PPP3R1 (Calcineurin subunit B type 1) in Homo sapiens (entries 1 to 200 of 602)

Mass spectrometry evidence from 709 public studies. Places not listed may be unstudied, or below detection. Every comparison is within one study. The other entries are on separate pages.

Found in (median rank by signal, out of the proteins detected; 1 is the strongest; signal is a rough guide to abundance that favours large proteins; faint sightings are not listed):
dorsolateral prefrontal cortex — #210 of 2800 (1 study)
hippocampus — #320 of 4100 (3 studies, 250 to 1000)
skin-derived mast cells — #340 of 4100 (1 study)
temporal cortex — #380 of 4800 (2 studies, 360 to 390)
dentate gyrus — #470 of 4900 (1 study)
frontal cortex — #480 of 3500 (6 studies, 49 to 2100)
amygdala — #340 of 1700 (1 study)
cerebral cortex — #620 of 5500 (5 studies, 230 to 1200)
cerebellar cortex — #330 of 1500 (1 study)
iPSC-derived dopaminergic neurons — #900 of 8800 (1 study)
Merkel cell carcinoma xenograft tumor (Homo sapiens with Mus musculus) — #1100 of 11000 (1 study)
occipital cortex — #670 of 3800 (1 study)
NCI-H929 cells — #1000 of 8500 (1 study)
substantia nigra — #470 of 1600 (3 studies, 250 to 910)
iPSC-derived midbrain dopaminergic neurons — #1000 of 6800 (2 studies, 660 to 1300)
mammary xenograft tumor (Homo sapiens with Mus musculus) — #1100 of 8100 (1 study)
adipose tissue mast cells — #680 of 3000 (1 study)
leukemic stem/progenitor cells — #1200 of 7800 (1 study)
skin mast cells — #710 of 2900 (1 study)
AMO-1 cells — #960 of 5300 (1 study)
brain — #870 of 4300 (4 studies, 520 to 2900)
temporal lobe — #860 of 3800 (1 study)
white matter — #640 of 2000 (4 studies, 320 to 1500)
cholangiocytes — #1200 of 7500 (1 study)
NALM-6 cells — #1300 of 8100 (1 study)
intestine — #680 of 2200 (1 study)
neutrophils — #950 of 4100 (2 studies, 560 to 1300)
JJN-3 cells — #1400 of 8400 (1 study)
middle temporal gyrus — #870 of 3200 (1 study)
MFM223 and MDA-MB-231 cells — #1300 of 6900 (1 study)
pluripotent stem cell-derived neurons — #1000 of 4100 (1 study)
mobilized peripheral blood CD34+ cells — #1400 of 8300 (1 study)
iPSC-derived neural cells — #1400 of 8300 (1 study)
synovial fibroblasts — #1000 of 4100 (2 studies, 340 to 1700)
cartilage chondrocytes — #890 of 3100 (1 study)
SNU-C5 cells (Homo sapiens with Escherichia coli) — #1500 of 9100 (1 study)
SNU-C5 cells — #1400 of 8000 (1 study)
BeWo b30 cells — #1000 of 4000 (1 study)
sensorimotor cortex — #930 of 3200 (1 study)
neural retina — #470 of 810 (1 study)
SET-2 cells — #1300 of 5900 (1 study)
pancreatic cancer cells — #1300 of 6300 (1 study)
cerebellum — #1000 of 3700 (5 studies, 640 to 2100)
blastocyst — #1300 of 5800 (1 study)
colon cancer cells — #1400 of 6100 (1 study)
MDA-MB-231-LM2 cells — #1300 of 5600 (1 study)
HFFF-TERT fibroblasts (Homo sapiens with human cytomegalovirus) — #1400 of 5800 (1 study)
meibomian gland carcinoma cells — #1100 of 3800 (1 study)
SGBS preadipocytes — #960 of 2600 (1 study)
hTERT RPE-1 cells — #1600 of 7100 (3 studies, 1300 to 2800)
iPSC-derived microglia — #1500 of 6500 (1 study)
LNCaP cells — #1600 of 6600 (3 studies, 880 to 3700)
motor cortex — #1100 of 3000 (1 study)
BT-474 cells — #1500 of 6100 (3 studies, 1400 to 3000)
coronary artery smooth muscle cells — #1200 of 3600 (2 studies, 1100 to 1200)
brown adipocytes — #1100 of 3100 (1 study)
TIG-3 cells — #1600 of 6700 (1 study)
keratinocytes — #1200 of 4000 (3 studies, 1100 to 2500)
CD4+CCR6+ T cells — #1400 of 5000 (1 study)
HCA2 fibroblasts — #890 of 2000 (1 study)
iPSC-derived neuronal cells — #1800 of 7600 (1 study)
colon submucosa/wall — #1100 of 3000 (1 study)
AsPC-1 cells — #1700 of 6700 (1 study)
epidermis of skin equivalent — #1200 of 3700 (1 study)
skeletal muscle — #1100 of 3000 (7 studies, 350 to 1900)
SW1990 cells — #1700 of 7000 (1 study)
SEM cells — #1800 of 8100 (1 study)
subcutaneous adipose tissue — #1200 of 3600 (2 studies, 970 to 1500)
HFFF-TERT fibroblasts — #1700 of 6900 (2 studies, 1300 to 2100)
mitral valve — #1100 of 3000 (1 study)
skeletal muscle fibers — #920 of 2000 (6 studies, 750 to 1600)
HFFF-TERT fibroblasts (Homo sapiens with Vaccinia virus) — #1700 of 6900 (2 studies, 1400 to 2100)
jejunal mucosa — #1700 of 6400 (1 study)
AC16 cells (Homo sapiens with Severe acute respiratory syndrome coronavirus 2) — #1400 of 4400 (1 study)
lymphoma cell lines — #2000 of 9100 (1 study)
KG-1a cells — #1600 of 6000 (1 study)
KGN cells — #1300 of 4100 (3 studies, 1200 to 2400)
IMR-90 cells — #1800 of 7500 (1 study)
bronchial epithelial cells (Homo sapiens with Severe acute respiratory syndrome-related coronavirus) — #1500 of 5400 (1 study)
pancreatic stroma — #1500 of 5300 (1 study)
urothelial cells (Homo sapiens with BK polyomavirus) — #1800 of 7500 (1 study)
OCI-Ly1 cells — #1900 of 7900 (1 study)
ME-1 cells — #1600 of 5800 (1 study)
gingival crevicular fluid (Homo sapiens with microbial community) — #1100 of 2500 (1 study)
T47D cells — #1500 of 4700 (2 studies, 1100 to 1900)
MDA-MB-468 cells — #2000 of 8200 (2 studies, 1500 to 2400)
PL-21 cells — #1600 of 5700 (1 study)
SKM-1 cells — #1700 of 6000 (1 study)
THP-1 macrophages (Homo sapiens with Vaccinia virus) — #1900 of 7200 (1 study)
vertebra — #1700 of 5700 (1 study)
HPAC cells — #1100 of 2400 (3 studies, 780 to 1400)
OCI-AML5 cells — #1700 of 5900 (1 study)
cytotrophoblast progenitor cells — #1200 of 2900 (1 study)
urothelial cells — #1900 of 7500 (1 study)
THP-1 macrophages — #1600 of 5200 (6 studies, 730 to 3000)
colorectal cancer organoids — #1800 of 6200 (3 studies, 1300 to 2000)
exocrine pancreas parenchyma — #1700 of 5900 (1 study)
intestinal epithelial cell monolayers — #1700 of 5500 (1 study)
NLF cells — #1300 of 3600 (1 study)
stem cell-derived cardiomyocyte aggregates — #1400 of 4000 (1 study)
OCI-AML2 cells — #1600 of 5200 (2 studies, 1500 to 1800)
HT-29 cells — #2100 of 8300 (4 studies, 1800 to 2600)
VCaP cells — #1800 of 6300 (2 studies, 780 to 2800)
UT-7 cells — #1700 of 5900 (1 study)
MOLM-13 cells — #1800 of 5800 (3 studies, 1600 to 2200)
Flp-In 293 cells — #2000 of 7700 (1 study)
U-937 cells — #1800 of 5800 (5 studies, 1600 to 2800)
parietal cortex — #1400 of 3700 (1 study)
QBI-293 cells — #1900 of 7000 (1 study)
monocytes — #1400 of 3400 (2 studies, 660 to 2100)
1321N1 cells — #2400 of 11000 (1 study)
aortic valve — #1400 of 3800 (1 study)
sputum — #1200 of 2600 (1 study)
fibroblasts (Homo sapiens with human cytomegalovirus) — #1900 of 6600 (1 study)
T cells — #1500 of 4200 (2 studies, 1200 to 1800)
circulating osteoprogenitor cells — #1300 of 2900 (1 study)
blood neutrophils — #1500 of 4000 (5 studies, 1400 to 2800)
cortical organoids — #1800 of 5400 (2 studies, 1100 to 2400)
1BR3-hTERT cells — #2100 of 7400 (1 study)
platelets — #1400 of 3500 (4 studies, 770 to 2700)
cultured adipocytes — #1900 of 6000 (1 study)
olfactory bulb — #1300 of 2700 (1 study)
MM6 cells — #1900 of 5900 (1 study)
HCC1937 cells — #1500 of 4100 (1 study)
bronchial epithelial cells — #1800 of 5500 (1 study)
OE19 cells — #1400 of 3200 (1 study)
synovial membrane — #2000 of 7000 (1 study)
visceral adipose tissue — #1100 of 2000 (2 studies, 910 to 1300)
luminal progenitor cells — #1900 of 5800 (1 study)
HCT116 cells — #1800 of 5600 (28 studies, middle half 1300 to 2500)
ML-2 cells — #1900 of 5800 (1 study)
skull — #1700 of 5100 (1 study)
prostate — #1700 of 4700 (2 studies)
jejunal enteroids — #2000 of 6700 (1 study)
pancreatic duct-like organoids — #1600 of 4200 (1 study)
OCI-AML3 cells — #1600 of 4300 (3 studies, 920 to 2800)
Mono-Mac-6 cells — #1900 of 6000 (1 study)
MM.1S cells — #1800 of 5400 (5 studies, 1500 to 3100)
RD cells — #2200 of 7700 (2 studies, 1200 to 3200)
colon organoids — #2200 of 7500 (1 study)
pancreatic stellate cells — #1600 of 4200 (1 study)
NCI-H1975 cells — #2200 of 7900 (1 study)
RC-K8 cells — #2200 of 7800 (1 study)
EOL-1 cells — #1900 of 5900 (1 study)
T-ALL cells — #2200 of 7500 (1 study)
MDA-MB-415 cells — #1600 of 4000 (1 study)
U2OS cells — #2100 of 6700 (12 studies, middle half 1600 to 2700)
dermal microvascular endothelial cells — #2100 of 6700 (2 studies, 2000 to 2100)
SaOS-2 cells — #1900 of 5400 (2 studies, 1300 to 2500)
dental pulp stem cells — #1700 of 4400 (1 study)
pancreas — #2000 of 6300 (2 studies, 1300 to 2700)
OPM-2 cells — #2300 of 8100 (1 study)
HEL92.1.7 cells — #2000 of 5800 (1 study)
meninges — #1300 of 2400 (1 study)
low-density neutrophils — #1400 of 3100 (1 study)
jejunal enterocytes — #2000 of 6200 (1 study)
KARPAS-45 cells — #1500 of 3400 (1 study)
urinary bladder — #1800 of 4600 (1 study)
tumor interstitial fluid — #1200 of 2200 (1 study)
induced neurons — #2100 of 6700 (4 studies, 1400 to 3200)
anterior lens capsule — #1900 of 5500 (1 study)
SK-BR-3 cells — #2000 of 5600 (3 studies, 740 to 2400)
QH cells — #1600 of 3500 (1 study)
HEK293 Flp-In cells — #2400 of 8400 (1 study)
medulla oblongata — #1400 of 2900 (1 study)
umbilical vein endothelial cells — #2000 of 5600 (4 studies, 1400 to 2600)
iPSC-derived neurons — #2000 of 5600 (4 studies, 720 to 3200)
AGS cells — #1900 of 5300 (3 studies, 1800 to 3500)
myocardium — #2100 of 6000 (1 study)
blood platelets — #1200 of 1900 (3 studies, 570 to 1600)
PLB-985 cells — #2100 of 5900 (1 study)
HFF-1 cells — #2000 of 5400 (3 studies, 1100 to 2900)
aortic smooth muscle cells — #2000 of 5300 (1 study)
MCF-7 cells — #1800 of 4600 (18 studies, middle half 1100 to 2500)
memory T cells — #2000 of 5500 (1 study)
N/TERT-1 keratinocytes — #2200 of 6900 (1 study)
2-cell embryo — #2100 of 6100 (1 study)
skin — #1700 of 3700 (5 studies, 1300 to 1900)
DLD-1 cells — #2200 of 6400 (4 studies, 1800 to 2300)
Huh7 xenograft tumor (Homo sapiens with Mus musculus) — #1800 of 4400 (1 study)
BLM cells — #2400 of 7700 (1 study)
fibroblasts (Homo sapiens with Murine respirovirus) — #2400 of 7300 (1 study)
RS4;11 cells — #2100 of 5800 (1 study)
451Lu cells — #1700 of 4000 (1 study)
LNCaP AI cells — #2300 of 6700 (1 study)
N/TERT keratinocytes — #1900 of 4700 (1 study)
fibroblasts — #2300 of 7000 (4 studies, 1900 to 3400)
HL-60 cells — #2100 of 5700 (3 studies, 2100 to 3200)
naive T cells — #2100 of 5400 (1 study)
LX-2 cells — #2400 of 7300 (2 studies, 1800 to 3000)
BT-20 cells — #1800 of 4000 (1 study)
iPSC-derived cardiomyocytes — #2200 of 6200 (5 studies, 1500 to 2700)
HK-2 cells (Homo sapiens with Severe acute respiratory syndrome coronavirus 2) — #1800 of 4300 (1 study)
epidermis — #1400 of 2600 (1 study)
bone marrow mesenchymal progenitor cells — #1700 of 3500 (1 study)
H441 cells — #2400 of 7600 (1 study)
SK-N-SH cells (Homo sapiens with Severe acute respiratory syndrome coronavirus 2) — #1900 of 4600 (1 study)
LS174T cells — #1700 of 3500 (1 study)
RPE1 cells — #1900 of 4600 (3 studies, 590 to 2800)
MCF10A cells — #2300 of 6300 (7 studies, 1300 to 3600)